Title: Drosophila melanogaster CstF64 Cleavage stimulation factor 64 kD subunit

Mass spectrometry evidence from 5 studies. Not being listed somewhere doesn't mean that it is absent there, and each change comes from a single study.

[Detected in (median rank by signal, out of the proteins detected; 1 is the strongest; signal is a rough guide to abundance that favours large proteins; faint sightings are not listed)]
  embryo [#770 of 1600 (1 study)]
  prepupa [#2800 of 6900 (1 study)]
  testis [#2600 of 5700 (1 study)]
  larva [#2800 of 5100 (2 studies, 2200 to 3500)]

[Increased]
  fat body of third instar Drosophila melanogaster larvae | POLγ exonuclease-deficient mtDNA mutator vs tamas wild-type control | 1.6x (n=4)

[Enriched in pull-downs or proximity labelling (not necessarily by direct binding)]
  oligo-dT polyA+ RNA pull-downs from Drosophila S2 cells | UV crosslinked vs non-crosslinked | quantified only in UV (n=3)